== Trypanosoma cruzi TCDM_05994 (Eukaryotic translation initiation factor 3 subunit 8) [V5DDW8] ==

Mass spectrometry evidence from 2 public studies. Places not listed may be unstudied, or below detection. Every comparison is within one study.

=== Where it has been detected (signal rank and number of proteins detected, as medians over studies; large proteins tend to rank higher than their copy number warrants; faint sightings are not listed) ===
* cultured cells  no. 360 of 3400 (2 studies, 190 to 530)
* cultured cells (Trypanosoma cruzi with Rattus norvegicus)  no. 570 of 3100 (1 study)

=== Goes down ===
* metacyclic trypomastigotes vs epimastigotes — Trypanosoma cruzi Sylvio X10 metacyclic trypomastigotes purified from culture vs Trypanosoma cruzi Sylvio X10 epimastigotes from axenic culture — 1.7x (n=4)
* amastigotes vs epimastigotes — Trypanosoma cruzi Sylvio X10 amastigotes purified from infected H9-C2 cardiomyocyte cultures vs Trypanosoma cruzi Sylvio X10 epimastigotes from axenic culture — 2.3x (n=4)